Oxylipins in pulmonary arteries of two-week-old normoxic lambs

Pulmonary arteries were collected from two-week-old lambs born near sea level, as controls for a sheep model of chronic hypoxia during gestation. After birth the pulmonary circulation dilates as the lungs take over gas exchange. Oxylipins, oxidized polyunsaturated fatty acid mediators, were measured by targeted LC-MS/MS.

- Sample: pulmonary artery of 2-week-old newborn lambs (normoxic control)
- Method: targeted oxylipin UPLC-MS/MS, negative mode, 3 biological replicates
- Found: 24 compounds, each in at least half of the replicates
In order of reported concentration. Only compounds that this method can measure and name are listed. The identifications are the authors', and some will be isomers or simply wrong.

rank	compound	found in
1	6-keto-PGF1a	3/3
2	9-HODE	3/3
3	13-HODE	3/3
4	11-HETE	3/3
5	12-HETE	3/3
6	12-HEPE	3/3
7	TXB2	3/3
8	PGE2	3/3
9	14-HDoHE	3/3
10	15-HEPE	3/3
11	9,10-Epoxystearic acid	3/3
12	PGF2a	3/3
13	13-HOTrE	3/3
14	8(9)-EpETrE	3/3
15	PGE3	3/3
16	PGE1	3/3
17	PGF3a	3/3
18	LTB4	3/3
19	15-deoxy-PGJ2	3/3
20	15(16)-EpODE	3/3
21	PGE2-G	3/3
22	LTB5	3/3
23	11(12)-EpETE	2/3
24	PGE2-EA	3/3

6-keto-PGF1a, from prostacyclin, leads the list. The linoleate-derived 9-HODE and 13-HODE and the arachidonate product 11-HETE follow.